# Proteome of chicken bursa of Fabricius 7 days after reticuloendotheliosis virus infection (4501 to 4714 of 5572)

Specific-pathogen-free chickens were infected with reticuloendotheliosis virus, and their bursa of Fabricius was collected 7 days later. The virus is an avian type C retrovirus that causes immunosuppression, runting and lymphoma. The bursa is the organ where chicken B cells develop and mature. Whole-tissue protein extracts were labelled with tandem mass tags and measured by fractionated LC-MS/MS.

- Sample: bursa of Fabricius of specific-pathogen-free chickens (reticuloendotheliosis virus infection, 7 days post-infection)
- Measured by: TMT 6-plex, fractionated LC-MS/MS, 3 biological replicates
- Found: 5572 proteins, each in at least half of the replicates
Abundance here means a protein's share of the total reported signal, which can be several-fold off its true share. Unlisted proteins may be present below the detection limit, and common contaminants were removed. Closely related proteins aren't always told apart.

symbol,protein_name,amount (ppm),found_in
SELENOK,Selenoprotein K(predicted),23,3/3
MRPL2,Mitochondrial ribosomal protein L2,23,3/3
PARP3,Protein mono-ADP-ribosyltransferase PARP3,23,3/3
TNFRSF1B,Tumor necrosis factor receptor-II(predicted),23,3/3
LOC112531388,CCHC-type domain-containing protein,23,2/3
SNX17,Sorting nexin 17,23,3/3
RIC8A,Chaperone Ric-8A,23,3/3
RP9,Retinitis pigmentosa 9 protein(predicted),23,3/3
PLEKHA1,Pleckstrin homology domain containing A1,23,2/3
A0A1D5NVM9,Kinase suppressor of ras 1(predicted),23,3/3
DHX37,DEAH-box helicase 37,23,3/3
A0A1D5PJP2,Sarcosine dehydrogenase(predicted),23,2/3
SLC9A7,Sodium/hydrogen exchanger,23,2/3
SSH2,Slingshot protein phosphatase 2,23,3/3
INTS10,Integrator complex subunit 10,23,3/3
TSPAN14,Tetraspanin,23,3/3
NUF2,Kinetochore protein Nuf2,22,2/3
A0A3Q2U1A2,Ig-like domain-containing protein,22,2/3
POGLUT1,CAP10 domain-containing protein,22,2/3
RFKL,Flavokinase domain-containing protein(predicted),22,3/3
UQCRHL,Cytochrome b-c1 complex subunit 6,22,3/3
SDC1,Syndecan,22,3/3
UBP1,Upstream binding protein 1,22,3/3
ZFAND5,Zinc finger AN1-type containing 5(predicted),22,2/3
FXN,Frataxin,22,2/3
TPRKB,TP53RK binding protein,22,3/3
JAG1,Delta-like protein,22,3/3
F1N9R7,"RAB29, member RAS oncogene family",22,2/3
GRK6,G protein-coupled receptor kinase,22,3/3
A0A3Q2UFU8,Ig-like domain-containing protein,22,3/3
CDS2,Phosphatidate cytidylyltransferase,22,3/3
TNFAIP3,TNF alpha induced protein 3,22,3/3
NDUFAB1,Acyl carrier protein,22,3/3
PITHD1,PITH domain containing 1,22,3/3
A0A1D5PAB7,GPS2_interact domain-containing protein,22,2/3
WDR24,GATOR2 complex protein WDR24,22,3/3
DCUN1D5,DCN1-like protein,22,3/3
POLR3A,DNA-directed RNA polymerase III subunit RPC1,22,3/3
BCL9L,BCL9 like,22,2/3
NXT2,NTF2-related export protein 2,22,3/3
CCP110,Centriolar coiled-coil protein 110,22,3/3
COPS4,PCI domain-containing protein,22,3/3
CNOT4,CCR4-NOT transcription complex subunit 4 isoform A(predicted),22,2/3
ROR2,Receptor tyrosine kinase-like orphan receptor 2,22,2/3
RERE,Arginine-glutamic acid dipeptide repeats,22,3/3
PRTFDC1,Hypoxanthine phosphoribosyltransferase,22,3/3
AMPD2,AMP deaminase,22,3/3
FAM210A,Protein FAM210A,22,3/3
RALGPS1,Ras-specific guanine nucleotide-releasing factor RalGPS1,22,3/3
CYBRD1,Cytochrome b reductase 1,22,2/3
AMT,"Aminomethyltransferase, mitochondrial",22,3/3
RASA3,RAS p21 protein activator 3(predicted),22,3/3
EIF2B2,Eukaryotic translation initiation factor 2B subunit beta(predicted),22,3/3
PLXNC1,Plexin C1,22,2/3
SMN,Tudor domain-containing protein,22,2/3
SCYL2,Protein kinase domain-containing protein,22,3/3
RPAP2,RNA polymerase II associated protein 2,22,3/3
FDXR,"NADPH:adrenodoxin oxidoreductase, mitochondrial",22,3/3
NLRX1,NLR family member X1,22,3/3
PAOX,Amino_oxidase domain-containing protein,22,3/3
LYSMD2,LysM domain-containing protein(predicted),21,3/3
MED6,Mediator of RNA polymerase II transcription subunit 6,21,3/3
OXR1,Oxidation resistance 1,21,3/3
ITFG1,Integrin alpha FG-GAP repeat containing 1(predicted),21,3/3
HPS6,HPS6 biogenesis of lysosomal organelles complex 2 subunit 3,21,3/3
USP3,Ubiquitin carboxyl-terminal hydrolase,21,3/3
TPST1,Protein-tyrosine sulfotransferase,21,3/3
IFNGR1,Interferon gamma receptor 1(predicted),21,2/3
PTP4A2,Protein tyrosine phosphatase 4A2,21,2/3
TERF2IP,Telomeric repeat-binding factor 2-interacting protein 1,21,3/3
SKA3,Spindle and kinetochore associated complex subunit 3,21,3/3
A0A1D5PZD7,Bromodomain PHD finger transcription factor(predicted),21,3/3
SCYL3,Protein kinase domain-containing protein,21,2/3
PPP4R1L,WRNPLPNID domain-containing protein,21,3/3
VPS53,Vacuolar protein sorting-associated protein 53 homolog,21,3/3
SMUG1,Single-strand-selective monofunctional uracil-DNA glycosylase 1,21,3/3
ASRGL1,Asparaginase and isoaspartyl peptidase 1,21,2/3
ODF2,Outer dense fiber protein 2,21,3/3
GLMP,Glycosylated lysosomal membrane protein(predicted),21,3/3
MCCC2,Methylcrotonoyl-CoA carboxylase 2,21,3/3
DPP8,Dipeptidyl peptidase 8,21,2/3
IFNAR1,Interferon alpha/beta receptor 1(predicted),21,3/3
C18H17orf62,Cytochrome b-245 chaperone 1,21,3/3
CDK10,Protein kinase domain-containing protein,21,2/3
GPBP1L1,Vasculin-like protein 1(predicted),21,2/3
ABCB7,ATP binding cassette subfamily B member 7,21,3/3
ZFYVE1,Zinc finger FYVE-type containing 1(predicted),21,3/3
SCEL,LIM zinc-binding domain-containing protein,21,2/3
VPS36,Vacuolar protein sorting 36 homolog,21,2/3
GFER,Sulfhydryl oxidase,21,3/3
F1NQU1,Kelch repeat and BTB domain containing 11,21,3/3
AFF4,AF4/FMR2 family member 4,21,2/3
ARHGAP10,Rho GTPase activating protein 10,21,3/3
CENPP,Centromere protein P,21,3/3
PLCG1,Phosphoinositide phospholipase C,21,3/3
DNAJC1,DnaJ heat shock protein family (Hsp40) member C1,21,2/3
FLCN,UDENN FLCN/SMCR8-type domain-containing protein,21,3/3
ASCC2,Activating signal cointegrator 1 complex subunit 2,21,3/3
SP3,Transcription factor Sp3,21,3/3
TOMM34,Mitochondrial import receptor subunit TOM34(predicted),21,3/3
A0A1D5PZS5,Mucin-5AC (Fragment)(predicted),21,2/3
MCF2L,MCF.2 cell line derived transforming sequence like(predicted),21,3/3
LOC424109,Alpha-aspartyl dipeptidase(predicted),21,3/3
LOC107050018,Ribonuclease,21,3/3
NUDT2,Nudix hydrolase 2,21,3/3
PSME4,Proteasome activator complex subunit 4 isoform B(predicted),21,3/3
SOAT1,O-acyltransferase,21,2/3
IQSEC1,IQ motif and Sec7 domain 1,21,3/3
RIN3,Ras and Rab interactor 3,21,2/3
ORC4,Origin recognition complex subunit 4,21,3/3
HDHD2,Haloacid dehalogenase like hydrolase domain containing 2,21,3/3
COQ9,Ubiquinone biosynthesis protein,21,3/3
TUBAL3,Tubulin alpha-3 chain,21,2/3
MTX2,Metaxin 2,21,2/3
PHF12,PHD finger protein 12,21,3/3
NOL10,Nucleolar protein 10,20,2/3
MRPS27,Mitochondrial ribosomal protein S27,20,3/3
LCOR,Ligand dependent nuclear receptor corepressor,20,3/3
MME,Neprilysin,20,3/3
CASP2,Caspase-2,20,2/3
MED4,Mediator of RNA polymerase II transcription subunit 4,20,2/3
MKRN1,Makorin 1,20,3/3
SLC4A7,Anion exchange protein,20,3/3
DERA,Deoxyribose-phosphate aldolase(predicted),20,3/3
RNF2,Ring finger protein 2,20,2/3
COG2,Component of oligomeric golgi complex 2,20,2/3
A0A3Q2U2C6,Cleft lip and palate transmembrane protein 1 (Fragment)(predicted),20,2/3
TRMT61A,tRNA (adenine(58)-N(1))-methyltransferase catalytic subunit TRMT61A,20,3/3
UBOX5,U-box domain containing 5,20,2/3
ADPRH,ADP-ribosylarginine hydrolase(predicted),20,3/3
TNFRSF13C,BaffR-Tall_bind domain-containing protein,20,3/3
PPP3R1,Protein phospatase 3 regulatory subunit B alpha isoform type 1,20,2/3
F1NHB8,Inhibitor_I29 domain-containing protein(predicted),20,2/3
STK38L,Protein kinase domain-containing protein,20,3/3
A0A3Q2TSE9,Thioredoxin interacting protein,20,3/3
TANC1,"Tetratricopeptide repeat, ankyrin repeat and coiled-coil containing 1",20,3/3
A0A3Q2UHD3,Mitochondrial ribosomal protein L4,20,3/3
CDC45,Cell division cycle 45,20,3/3
FBXO7,F-box domain-containing protein,20,3/3
DDHD2,DDHD domain containing 2,20,3/3
SUPV3L1,"ATP-dependent RNA helicase SUPV3L1, mitochondrial",20,3/3
UBXN4,UBX domain-containing protein 4 isoform X1(predicted),20,3/3
KYAT3,Kynurenine aminotransferase 3,20,3/3
ZNF276,Zinc finger protein 276,20,3/3
NOP16,Nucleolar protein 16(predicted),20,3/3
SBF2,SET binding factor 2(predicted),20,3/3
F1NYP8,F5/8 type C domain-containing protein,20,2/3
ARAP3,"ArfGAP with RhoGAP domain, ankyrin repeat and PH domain 3",20,3/3
BGN,Asporin,20,2/3
TTC33,Tetratricopeptide repeat domain 33,20,3/3
PI4K2B,Phosphatidylinositol 4-kinase type 2-beta,20,3/3
OSBPL8,Oxysterol-binding protein,20,3/3
A0A1D5PR96,"RAP2B, member of RAS oncogene family",20,2/3
SNX4,Sorting nexin 4,20,2/3
PHYKPL,5-phosphohydroxy-L-lysine phospho-lyase,20,3/3
A0A1D5PHC6,CDK5 regulatory subunit associated protein 2(predicted),20,3/3
DNASE1L3,Deoxyribonuclease,20,2/3
ZFYVE19,FYVE-type domain-containing protein,20,3/3
NEFM,Neurofilament medium polypeptide,20,3/3
C9orf85,Chromosome 9 open reading frame 85,20,2/3
TROVE2,"Ro60, Y RNA binding protein",20,2/3
DARS2,"Aspartyl-tRNA synthetase 2, mitochondrial",20,2/3
DOCK4,Dedicator of cytokinesis 4,20,3/3
PTTG2,Securin(predicted),20,2/3
A0A3Q2U2Q4,HECT and RLD domain containing E3 ubiquitin protein ligase 4(predicted),20,3/3
PRODH,Proline dehydrogenase,20,3/3
PCID2,PCI domain-containing protein,20,3/3
RSRC1,Arginine and serine rich coiled-coil 1,20,3/3
METTL2,tRNA N(3)-cytidine methyltransferase METTL2,20,2/3
PDE12,Phosphodiesterase 12,20,2/3
LOC101751687,SHANK associated RH domain interactor,20,3/3
FASTKD2,FAST kinase domains 2,20,3/3
MAP1LC3B,Microtubule-associated proteins 1A/1B light chain 3B(predicted),20,2/3
ZFAND1,Zinc finger AN1-type containing 1,20,2/3
SCO2,SCO cytochrome c oxidase assembly protein 2,20,3/3
NEDD9,"Neural precursor cell expressed, developmentally down-regulated 9",20,3/3
C5H11ORF96,Chromosome 11 open reading frame 96(predicted),20,3/3
GLIPR1L,SCP domain-containing protein,20,2/3
HSD17B7,Hydroxysteroid 17-beta dehydrogenase 7(predicted),20,3/3
PWWP2A,PWWP domain containing 2A,20,2/3
ZFP91,E3 ubiquitin-protein ligase ZFP91 (Fragment)(predicted),20,2/3
BTBD1,BTB domain-containing protein,20,3/3
MRPL44,Mitochondrial ribosomal protein L44(predicted),20,3/3
LD,Formin,20,3/3
ISCA1,"Iron-sulfur cluster assembly 1 homolog, mitochondrial",20,2/3
NDUFA5,NADH:ubiquinone oxidoreductase subunit A5(predicted),20,3/3
AKAP10,A-kinase anchoring protein 10,20,3/3
RNF220,RING-type domain-containing protein,20,3/3
GPRIN3,GPRIN family member 3,20,3/3
HSPB8,Heat shock protein family B (small) member 8,19,2/3
SPTY2D1,Protein SPT2 homolog,19,3/3
TFAP4,Transcription factor AP-4,19,3/3
AKNA,AT-hook-containing transcription factor isoform B(predicted),19,3/3
LOC107049913,"Valyl-tRNA synthetase 2, mitochondrial(predicted)",19,3/3
FAM134A,Protein FAM134A (Fragment)(predicted),19,3/3
TMEM131,Transmembrane protein 131(predicted),19,3/3
ERGIC3,ERGIC and golgi 3,19,2/3
LOC101748916,SER_THR_PHOSPHATASE domain-containing protein,19,3/3
PNRC1,Proline rich nuclear receptor coactivator 1(predicted),19,2/3
NHP2,Ribonucloprotein,19,3/3
LOC101748851,Serine/threonine-protein phosphatase,19,3/3
STX17,t-SNARE coiled-coil homology domain-containing protein,19,3/3
ARMC8,Armadillo repeat-containing protein 8-like isoform X1(predicted),19,2/3
TLE4,"TLE family member 4, transcriptional corepressor(predicted)",19,3/3
TMX2,Thioredoxin domain-containing protein,19,2/3
CD99L2,CD99 molecule like 2,19,3/3
C8B,MACPF domain-containing protein,19,3/3
BNIP3L,BCL2 interacting protein 3 like(predicted),19,2/3
WBP2,GRAM domain-containing protein,19,2/3
BCAS3,BCAS3 microtubule associated cell migration factor,19,3/3
UHRF1BP1L,UHRF1 binding protein 1 like,19,3/3
DPT,Dermatopontin,19,3/3
BRCC3,BRCA1/BRCA2-containing complex subunit 3,19,3/3
C21H1orf174,Chromosome 1 open reading frame 174,19,3/3